== Cavia porcellus PPIF – Peptidyl-prolyl cis-trans isomerase ==

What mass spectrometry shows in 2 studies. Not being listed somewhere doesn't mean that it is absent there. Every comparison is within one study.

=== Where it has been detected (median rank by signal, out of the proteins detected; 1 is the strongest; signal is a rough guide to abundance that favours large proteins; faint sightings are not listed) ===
- choroid; #3200 of 6700 (1 study)
- retina; #4100 of 6600 (1 study)

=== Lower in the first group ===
- aortic constriction plus isoproterenol heart failure vs sham control — left ventricle free wall of guinea pig hearts — 1.3x (n=4)